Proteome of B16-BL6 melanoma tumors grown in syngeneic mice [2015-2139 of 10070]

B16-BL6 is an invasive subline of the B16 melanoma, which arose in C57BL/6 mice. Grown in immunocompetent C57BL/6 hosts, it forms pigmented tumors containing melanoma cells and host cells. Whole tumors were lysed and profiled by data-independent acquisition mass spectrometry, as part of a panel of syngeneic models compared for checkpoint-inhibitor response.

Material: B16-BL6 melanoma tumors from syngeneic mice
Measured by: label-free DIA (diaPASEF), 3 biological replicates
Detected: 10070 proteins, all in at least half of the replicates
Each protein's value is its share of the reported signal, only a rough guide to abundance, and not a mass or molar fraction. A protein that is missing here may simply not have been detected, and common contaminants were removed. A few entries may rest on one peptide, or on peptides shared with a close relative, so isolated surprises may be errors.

{"Rank": 2015, "Symbol": "Cops7a", "Protein id": "Q9CZ04", "Protein name": "COP9 signalosome complex subunit 7a", "Share (ppm)": 72}
{"Rank": 2016, "Symbol": "Ddx19a", "Protein id": "Q61655", "Protein name": "ATP-dependent RNA helicase DDX19A", "Share (ppm)": 72}
{"Rank": 2017, "Symbol": "Apoc1", "Protein id": "P34928", "Protein name": "Apolipoprotein C-I", "Share (ppm)": 72}
{"Rank": 2018, "Symbol": "Pfas", "Protein id": "Q5SUR0", "Protein name": "Phosphoribosylformylglycinamidine synthase", "Share (ppm)": 72}
{"Rank": 2019, "Symbol": "Gxylt2", "Protein id": "Q810K9", "Protein name": "Glucoside xylosyltransferase 2", "Share (ppm)": 72}
{"Rank": 2020, "Symbol": "Kif3a", "Protein id": "P28741", "Protein name": "Kinesin-like protein KIF3A", "Share (ppm)": 72}
{"Rank": 2021, "Symbol": "Sephs1", "Protein id": "Q8BH69", "Protein name": "Selenide, water dikinase 1", "Share (ppm)": 72}
{"Rank": 2022, "Symbol": "Pigs", "Protein id": "Q6PD26", "Protein name": "GPI-anchor transamidase component PIGS", "Share (ppm)": 72}
{"Rank": 2023, "Symbol": "Npepl1", "Protein id": "Q6NSR8", "Protein name": "Probable aminopeptidase NPEPL1", "Share (ppm)": 72}
{"Rank": 2024, "Symbol": "Akr1b8", "Protein id": "P45377", "Protein name": "Aldose reductase-related protein 2", "Share (ppm)": 72}
{"Rank": 2025, "Symbol": "Ddx47", "Protein id": "Q9CWX9", "Protein name": "Probable ATP-dependent RNA helicase DDX47", "Share (ppm)": 72}
{"Rank": 2026, "Symbol": "Mrpl4", "Protein id": "Q9DCU6", "Protein name": "Large ribosomal subunit protein uL4m", "Share (ppm)": 72}
{"Rank": 2027, "Symbol": "Paip1", "Protein id": "Q8VE62", "Protein name": "Polyadenylate-binding protein-interacting protein 1", "Share (ppm)": 72}
{"Rank": 2028, "Symbol": "Znf638", "Protein id": "Q61464", "Protein name": "Zinc finger protein 638", "Share (ppm)": 72}
{"Rank": 2029, "Symbol": "Hs2st1", "Protein id": "Q8R3H7", "Protein name": "Heparan sulfate 2-O-sulfotransferase 1", "Share (ppm)": 71}
{"Rank": 2030, "Symbol": "Tcerg1", "Protein id": "Q8CGF7", "Protein name": "Transcription elongation regulator 1", "Share (ppm)": 71}
{"Rank": 2031, "Symbol": "Pom121", "Protein id": "Q8K3Z9", "Protein name": "Nuclear envelope pore membrane protein POM 121", "Share (ppm)": 71}
{"Rank": 2032, "Symbol": "Nit2", "Protein id": "Q9JHW2", "Protein name": "Omega-amidase NIT2", "Share (ppm)": 71}
{"Rank": 2033, "Symbol": "Tbl3", "Protein id": "Q8C4J7", "Protein name": "Transducin beta-like protein 3", "Share (ppm)": 71}
{"Rank": 2034, "Symbol": "Ppfibp2", "Protein id": "O35711", "Protein name": "Liprin-beta-2", "Share (ppm)": 71}
{"Rank": 2035, "Symbol": "Ndufaf3", "Protein id": "Q9JKL4", "Protein name": "NADH dehydrogenase [ubiquinone] 1 alpha subcomplex assembly factor 3", "Share (ppm)": 71}
{"Rank": 2036, "Symbol": "Acsl6", "Protein id": "Q91WC3", "Protein name": "Long-chain-fatty-acid--CoA ligase 6", "Share (ppm)": 71}
{"Rank": 2037, "Symbol": "Pls3", "Protein id": "Q99K51", "Protein name": "Plastin-3", "Share (ppm)": 71}
{"Rank": 2038, "Symbol": "Rala", "Protein id": "P63321", "Protein name": "Ras-related protein Ral-A", "Share (ppm)": 71}
{"Rank": 2039, "Symbol": "Gsr", "Protein id": "P47791", "Protein name": "Glutathione reductase, mitochondrial", "Share (ppm)": 71}
{"Rank": 2040, "Symbol": "Rbm17", "Protein id": "Q8JZX4", "Protein name": "Splicing factor 45", "Share (ppm)": 71}
{"Rank": 2041, "Symbol": "Gstm3", "Protein id": "P19639", "Protein name": "Glutathione S-transferase Mu 3", "Share (ppm)": 71}
{"Rank": 2042, "Symbol": "Casp3", "Protein id": "P70677", "Protein name": "Caspase-3", "Share (ppm)": 71}
{"Rank": 2043, "Symbol": "Derl2", "Protein id": "Q8BNI4", "Protein name": "Derlin-2", "Share (ppm)": 71}
{"Rank": 2044, "Symbol": "Mrps35", "Protein id": "Q8BJZ4", "Protein name": "Small ribosomal subunit protein mS35", "Share (ppm)": 71}
{"Rank": 2045, "Symbol": "Scamp2", "Protein id": "Q9ERN0", "Protein name": "Secretory carrier-associated membrane protein 2", "Share (ppm)": 71}
{"Rank": 2046, "Symbol": "Epb42", "Protein id": "P49222", "Protein name": "Protein 4.2", "Share (ppm)": 70}
{"Rank": 2047, "Symbol": "Gda", "Protein id": "Q9R111", "Protein name": "Guanine deaminase", "Share (ppm)": 70}
{"Rank": 2048, "Symbol": "Rrp9", "Protein id": "Q91WM3", "Protein name": "U3 small nucleolar RNA-interacting protein 2", "Share (ppm)": 70}
{"Rank": 2049, "Symbol": "Rida", "Protein id": "P52760", "Protein name": "2-iminobutanoate/2-iminopropanoate deaminase", "Share (ppm)": 70}
{"Rank": 2050, "Symbol": "Des", "Protein id": "P31001", "Protein name": "Desmin", "Share (ppm)": 70}
{"Rank": 2051, "Symbol": "Nefh", "Protein id": "P19246", "Protein name": "Neurofilament heavy polypeptide", "Share (ppm)": 70}
{"Rank": 2052, "Symbol": "Chmp2a", "Protein id": "Q9DB34", "Protein name": "Charged multivesicular body protein 2a", "Share (ppm)": 70}
{"Rank": 2053, "Symbol": "Lamb2", "Protein id": "Q61292", "Protein name": "Laminin subunit beta-2", "Share (ppm)": 70}
{"Rank": 2054, "Symbol": "Golga7", "Protein id": "Q91W53", "Protein name": "Golgin subfamily A member 7", "Share (ppm)": 70}
{"Rank": 2055, "Symbol": "Fmr1", "Protein id": "P35922", "Protein name": "Fragile X messenger ribonucleoprotein 1", "Share (ppm)": 70}
{"Rank": 2056, "Symbol": "Camk2d", "Protein id": "Q6PHZ2", "Protein name": "Calcium/calmodulin-dependent protein kinase type II subunit delta", "Share (ppm)": 70}
{"Rank": 2057, "Symbol": "Agpat1", "Protein id": "O35083", "Protein name": "1-acyl-sn-glycerol-3-phosphate acyltransferase alpha", "Share (ppm)": 70}
{"Rank": 2058, "Symbol": "Serpinb6", "Protein id": "Q60854", "Protein name": "Serpin B6", "Share (ppm)": 70}
{"Rank": 2059, "Symbol": "Sardh", "Protein id": "Q99LB7", "Protein name": "Sarcosine dehydrogenase, mitochondrial", "Share (ppm)": 70}
{"Rank": 2060, "Symbol": "Gmds", "Protein id": "Q8K0C9", "Protein name": "GDP-mannose 4,6 dehydratase", "Share (ppm)": 70}
{"Rank": 2061, "Symbol": "Mtmr3", "Protein id": "Q8K296", "Protein name": "Phosphatidylinositol-3,5-bisphosphate 3-phosphatase MTMR3", "Share (ppm)": 70}
{"Rank": 2062, "Symbol": "Gng7", "Protein id": "Q61016", "Protein name": "Guanine nucleotide-binding protein G(I)/G(S)/G(O) subunit gamma-7", "Share (ppm)": 70}
{"Rank": 2063, "Symbol": "Pofut2", "Protein id": "Q8VHI3", "Protein name": "GDP-fucose protein O-fucosyltransferase 2", "Share (ppm)": 70}
{"Rank": 2064, "Symbol": "Cops8", "Protein id": "Q8VBV7", "Protein name": "COP9 signalosome complex subunit 8", "Share (ppm)": 70}
{"Rank": 2065, "Symbol": "Tmtc3", "Protein id": "Q8BRH0", "Protein name": "Protein O-mannosyl-transferase TMTC3", "Share (ppm)": 70}
{"Rank": 2066, "Symbol": "Slc6a6", "Protein id": "O35316", "Protein name": "Sodium- and chloride-dependent taurine transporter", "Share (ppm)": 70}
{"Rank": 2067, "Symbol": "Hat1", "Protein id": "Q8BY71", "Protein name": "Histone acetyltransferase type B catalytic subunit", "Share (ppm)": 70}
{"Rank": 2068, "Symbol": "Myef2", "Protein id": "Q8C854", "Protein name": "Myelin expression factor 2", "Share (ppm)": 70}
{"Rank": 2069, "Symbol": "Mesd", "Protein id": "Q9ERE7", "Protein name": "LRP chaperone MESD", "Share (ppm)": 70}
{"Rank": 2070, "Symbol": "Gmppb", "Protein id": "Q8BTZ7", "Protein name": "Mannose-1-phosphate guanylyltransferase catalytic subunit beta", "Share (ppm)": 69}
{"Rank": 2071, "Symbol": "Igbp1", "Protein id": "Q61249", "Protein name": "Immunoglobulin-binding protein 1", "Share (ppm)": 69}
{"Rank": 2072, "Symbol": "P3h1", "Protein id": "Q3V1T4", "Protein name": "Prolyl 3-hydroxylase 1", "Share (ppm)": 69}
{"Rank": 2073, "Symbol": "Lactb", "Protein id": "Q9EP89", "Protein name": "Serine beta-lactamase-like protein LACTB, mitochondrial", "Share (ppm)": 69}
{"Rank": 2074, "Symbol": "Hs1bp3", "Protein id": "Q3TC93", "Protein name": "HCLS1-binding protein 3", "Share (ppm)": 69}
{"Rank": 2075, "Symbol": "Rbbp9", "Protein id": "O88851", "Protein name": "Serine hydrolase RBBP9", "Share (ppm)": 69}
{"Rank": 2076, "Symbol": "Samhd1", "Protein id": "Q60710", "Protein name": "Deoxynucleoside triphosphate triphosphohydrolase SAMHD1", "Share (ppm)": 69}
{"Rank": 2077, "Symbol": "Aak1", "Protein id": "Q3UHJ0", "Protein name": "AP2-associated protein kinase 1", "Share (ppm)": 69}
{"Rank": 2078, "Symbol": "Xpo5", "Protein id": "Q924C1", "Protein name": "Exportin-5", "Share (ppm)": 69}
{"Rank": 2079, "Symbol": "Rabac1", "Protein id": "Q9Z0S9", "Protein name": "Prenylated Rab acceptor protein 1", "Share (ppm)": 69}
{"Rank": 2080, "Symbol": "Ap1m1", "Protein id": "P35585", "Protein name": "AP-1 complex subunit mu-1", "Share (ppm)": 69}
{"Rank": 2081, "Symbol": "Cluh", "Protein id": "Q5SW19", "Protein name": "Clustered mitochondria protein homolog", "Share (ppm)": 69}
{"Rank": 2082, "Symbol": "Cpne1", "Protein id": "Q8C166", "Protein name": "Copine-1", "Share (ppm)": 69}
{"Rank": 2083, "Symbol": "Tollip", "Protein id": "Q9QZ06", "Protein name": "Toll-interacting protein", "Share (ppm)": 69}
{"Rank": 2084, "Symbol": "Bcat2", "Protein id": "O35855", "Protein name": "Branched-chain-amino-acid aminotransferase, mitochondrial", "Share (ppm)": 69}
{"Rank": 2085, "Symbol": "Ldlr", "Protein id": "P35951", "Protein name": "Low-density lipoprotein receptor", "Share (ppm)": 69}
{"Rank": 2086, "Symbol": "Uqcc2", "Protein id": "Q9CQY6", "Protein name": "Ubiquinol-cytochrome c reductase complex assembly factor 2", "Share (ppm)": 69}
{"Rank": 2087, "Symbol": "Arhgef25", "Protein id": "Q9CWR0", "Protein name": "Rho guanine nucleotide exchange factor 25", "Share (ppm)": 69}
{"Rank": 2088, "Symbol": "Gck", "Protein id": "P52792", "Protein name": "Hexokinase-4", "Share (ppm)": 69}
{"Rank": 2089, "Symbol": "Kifc1", "Protein id": "Q9QWT9", "Protein name": "Kinesin-like protein KIFC1", "Share (ppm)": 69}
{"Rank": 2090, "Symbol": "Rnps1", "Protein id": "Q99M28", "Protein name": "RNA-binding protein with serine-rich domain 1", "Share (ppm)": 69}
{"Rank": 2091, "Symbol": "Mrpl2", "Protein id": "Q9D773", "Protein name": "Large ribosomal subunit protein uL2m", "Share (ppm)": 69}
{"Rank": 2092, "Symbol": "Gnpat", "Protein id": "P98192", "Protein name": "Dihydroxyacetone phosphate acyltransferase", "Share (ppm)": 69}
{"Rank": 2093, "Symbol": "Tmem205", "Protein id": "Q91XE8", "Protein name": "Transmembrane protein 205", "Share (ppm)": 69}
{"Rank": 2094, "Symbol": "Ctsa", "Protein id": "P16675", "Protein name": "Lysosomal protective protein", "Share (ppm)": 68}
{"Rank": 2095, "Symbol": "Pdap1", "Protein id": "Q3UHX2", "Protein name": "28 kDa heat- and acid-stable phosphoprotein", "Share (ppm)": 68}
{"Rank": 2096, "Symbol": "Fam98a", "Protein id": "Q3TJZ6", "Protein name": "Protein FAM98A", "Share (ppm)": 68}
{"Rank": 2097, "Symbol": "Cyrib", "Protein id": "Q921M7", "Protein name": "CYFIP-related Rac1 interactor B", "Share (ppm)": 68}
{"Rank": 2098, "Symbol": "Ptbp2", "Protein id": "Q91Z31", "Protein name": "Polypyrimidine tract-binding protein 2", "Share (ppm)": 68}
{"Rank": 2099, "Symbol": "Akap8", "Protein id": "Q9DBR0", "Protein name": "A-kinase anchor protein 8", "Share (ppm)": 68}
{"Rank": 2100, "Symbol": "Shmt1", "Protein id": "P50431", "Protein name": "Serine hydroxymethyltransferase, cytosolic", "Share (ppm)": 68}
{"Rank": 2101, "Symbol": "Ldah", "Protein id": "Q8BVA5", "Protein name": "Lipid droplet-associated hydrolase", "Share (ppm)": 68}
{"Rank": 2102, "Symbol": "Igkc", "Protein id": "P01837", "Protein name": "Immunoglobulin kappa constant", "Share (ppm)": 68}
{"Rank": 2103, "Symbol": "Zfr", "Protein id": "O88532", "Protein name": "Zinc finger RNA-binding protein", "Share (ppm)": 68}
{"Rank": 2104, "Symbol": "Psme2", "Protein id": "P97372", "Protein name": "Proteasome activator complex subunit 2", "Share (ppm)": 68}
{"Rank": 2105, "Symbol": "Q91V76", "Protein id": "Q91V76", "Protein name": "Ester hydrolase C11orf54 homolog", "Share (ppm)": 67}
{"Rank": 2106, "Symbol": "U2af1l4", "Protein id": "Q8BGJ9", "Protein name": "Splicing factor U2AF 26 kDa subunit", "Share (ppm)": 67}
{"Rank": 2107, "Symbol": "Ptpn6", "Protein id": "P29351", "Protein name": "Tyrosine-protein phosphatase non-receptor type 6", "Share (ppm)": 67}
{"Rank": 2108, "Symbol": "Bola1", "Protein id": "Q9D8S9", "Protein name": "BolA-like protein 1", "Share (ppm)": 67}
{"Rank": 2109, "Symbol": "Acad11", "Protein id": "Q80XL6", "Protein name": "Acyl-CoA dehydrogenase family member 11", "Share (ppm)": 67}
{"Rank": 2110, "Symbol": "Ampd2", "Protein id": "Q9DBT5", "Protein name": "AMP deaminase 2", "Share (ppm)": 67}
{"Rank": 2111, "Symbol": "Pigu", "Protein id": "Q8K358", "Protein name": "GPI-anchor transamidase component PIGU", "Share (ppm)": 67}
{"Rank": 2112, "Symbol": "Nsa2", "Protein id": "Q9CR47", "Protein name": "Ribosome biogenesis protein NSA2 homolog", "Share (ppm)": 67}
{"Rank": 2113, "Symbol": "Lyar", "Protein id": "Q08288", "Protein name": "Cell growth-regulating nucleolar protein", "Share (ppm)": 67}
{"Rank": 2114, "Symbol": "Klc1", "Protein id": "O88447", "Protein name": "Kinesin light chain 1", "Share (ppm)": 67}
{"Rank": 2115, "Symbol": "Galnt7", "Protein id": "Q80VA0", "Protein name": "N-acetylgalactosaminyltransferase 7", "Share (ppm)": 67}
{"Rank": 2116, "Symbol": "Krt19", "Protein id": "P19001", "Protein name": "Keratin, type I cytoskeletal 19", "Share (ppm)": 67}
{"Rank": 2117, "Symbol": "Mfge8", "Protein id": "P21956", "Protein name": "Lactadherin", "Share (ppm)": 67}
{"Rank": 2118, "Symbol": "Nae1", "Protein id": "Q8VBW6", "Protein name": "NEDD8-activating enzyme E1 regulatory subunit", "Share (ppm)": 67}
{"Rank": 2119, "Symbol": "Gm2a", "Protein id": "Q60648", "Protein name": "Ganglioside GM2 activator", "Share (ppm)": 67}
{"Rank": 2120, "Symbol": "Fcgr3", "Protein id": "P08508", "Protein name": "Low affinity immunoglobulin gamma Fc region receptor III", "Share (ppm)": 67}
{"Rank": 2121, "Symbol": "Coq9", "Protein id": "Q8K1Z0", "Protein name": "Ubiquinone biosynthesis protein COQ9, mitochondrial", "Share (ppm)": 67}
{"Rank": 2122, "Symbol": "Aph1c", "Protein id": "Q9DCZ9", "Protein name": "Putative gamma-secretase subunit APH-1C", "Share (ppm)": 67}
{"Rank": 2123, "Symbol": "Ppp2r2a", "Protein id": "Q6P1F6", "Protein name": "Serine/threonine-protein phosphatase 2A 55 kDa regulatory subunit B alpha isoform", "Share (ppm)": 67}
{"Rank": 2124, "Symbol": "Acot9", "Protein id": "Q9R0X4", "Protein name": "Acyl-coenzyme A thioesterase 9, mitochondrial", "Share (ppm)": 67}
{"Rank": 2125, "Symbol": "Polr2b", "Protein id": "Q8CFI7", "Protein name": "DNA-directed RNA polymerase II subunit RPB2", "Share (ppm)": 66}
{"Rank": 2126, "Symbol": "Baz1b", "Protein id": "Q9Z277", "Protein name": "Tyrosine-protein kinase BAZ1B", "Share (ppm)": 66}
{"Rank": 2127, "Symbol": "Adar", "Protein id": "Q99MU3", "Protein name": "Double-stranded RNA-specific adenosine deaminase", "Share (ppm)": 66}
{"Rank": 2128, "Symbol": "Efhd2", "Protein id": "Q9D8Y0", "Protein name": "EF-hand domain-containing protein D2", "Share (ppm)": 66}
{"Rank": 2129, "Symbol": "Ano10", "Protein id": "Q8BH79", "Protein name": "Anoctamin-10", "Share (ppm)": 66}
{"Rank": 2130, "Symbol": "Ncbp1", "Protein id": "Q3UYV9", "Protein name": "Nuclear cap-binding protein subunit 1", "Share (ppm)": 66}
{"Rank": 2131, "Symbol": "Pycr3", "Protein id": "Q9DCC4", "Protein name": "Pyrroline-5-carboxylate reductase 3", "Share (ppm)": 66}
{"Rank": 2132, "Symbol": "Agpat4", "Protein id": "Q8K4X7", "Protein name": "1-acyl-sn-glycerol-3-phosphate acyltransferase delta", "Share (ppm)": 66}
{"Rank": 2133, "Symbol": "Polr2f", "Protein id": "P61219", "Protein name": "DNA-directed RNA polymerases I, II, and III subunit RPABC2", "Share (ppm)": 66}
{"Rank": 2134, "Symbol": "Prkaa1", "Protein id": "Q5EG47", "Protein name": "5'-AMP-activated protein kinase catalytic subunit alpha-1", "Share (ppm)": 66}
{"Rank": 2135, "Symbol": "Ass1", "Protein id": "P16460", "Protein name": "Argininosuccinate synthase", "Share (ppm)": 66}
{"Rank": 2136, "Symbol": "Akr7a2", "Protein id": "Q8CG76", "Protein name": "Aflatoxin B1 aldehyde reductase member 2", "Share (ppm)": 66}
{"Rank": 2137, "Symbol": "Lsm2", "Protein id": "O35900", "Protein name": "U6 snRNA-associated Sm-like protein LSm2", "Share (ppm)": 66}
{"Rank": 2138, "Symbol": "Naga", "Protein id": "Q9QWR8", "Protein name": "Alpha-N-acetylgalactosaminidase", "Share (ppm)": 66}
{"Rank": 2139, "Symbol": "Nt5c2", "Protein id": "Q3V1L4", "Protein name": "Cytosolic purine 5'-nucleotidase", "Share (ppm)": 66}